== Liver proteome of male rats after 12 weeks of low-dose disulfiram versus standard diet ==

Adult male Sprague-Dawley rats received a standard diet with or without disulfiram at 100 mg/kg body weight for 12 weeks, and liver proteins were compared by label-free mass spectrometry. Disulfiram inhibits aldehyde dehydrogenase, although in mice in the same study it raised hepatic ALDH2 activity. Its dithiocarbamate metabolites bind metals and react with thiols, and the drug was studied here for its anti-obesity effects.

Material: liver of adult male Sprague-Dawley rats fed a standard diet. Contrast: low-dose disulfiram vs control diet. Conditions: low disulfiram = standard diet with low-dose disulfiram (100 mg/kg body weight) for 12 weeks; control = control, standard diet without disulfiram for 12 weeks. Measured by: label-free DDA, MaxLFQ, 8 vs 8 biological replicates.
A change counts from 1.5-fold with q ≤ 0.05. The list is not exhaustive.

Of 3775 proteins compared, 31 were higher and 15 lower in “low disulfiram” than in “control”.

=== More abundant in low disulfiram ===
gene	fold_change	same_direction_in
Mt2	16×	8/8
Mt1	10×	8/8
Gsta5	8.3×	8/8
Cyp2b1	5.2×	8/8
Ugt1a1	3.4×	8/8
Akr7a3	3.3×	8/8
Cryl1	2.9×	8/8
Ugt2b1	2.7×	7/8
Ugt1a1	2.5×	8/8
Gsta2	2×	8/8
Ces2h	2×	8/8
Cyp1a2	2×	8/8
Pir	1.9×	8/8
Cyp2c12	1.9×	8/8
Sugct	1.8×	8/8
Ephx1	1.8×	8/8
Ces1c	1.8×	8/8
Aqp1	1.7×	7/7
Ugt1a5	1.7×	8/8
Ugp2	1.6×	8/8
Diablo	1.6×	8/8
Ces1d	1.6×	8/8
Ido2	1.6×	8/8
Cyp2c6	1.6×	8/8
Apon	1.6×	8/8
Slc22a1	1.5×	8/8
Ugdh	1.5×	8/8
Scp2	1.5×	8/8
Ehhadh	1.5×	8/8
Cyp4a10	1.5×	8/8
Ugt2b35	1.5×	8/8

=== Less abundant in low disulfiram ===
gene	fold_change	same_direction_in
Cyp3a2	2.5×	8/8
Phf11	2.4×	7/7
Acat1	2.3×	8/8
Sult1c2a	2.1×	8/8
Gusb	2.1×	8/8
Acnat2	1.9×	8/8
Steap3	1.9×	8/8
Hadha	1.8×	8/8
RGD1309362	1.7×	8/8
Hadhb	1.7×	8/8
Fggy	1.7×	8/8
Oas1a	1.7×	5/5
Fmo5	1.6×	8/8
Gpt2	1.6×	8/8
Rup2l1	1.5×	8/8

The largest increases are in metallothioneins 1 and 2, followed by glutathione S-transferase alpha-5, Cyp2b1 and several UDP-glucuronosyltransferases, which points to induction of drug-metabolising and antioxidant enzymes. Cyp3a2, Acat1 and both subunits of the mitochondrial trifunctional enzyme go down, which touches fatty acid β-oxidation.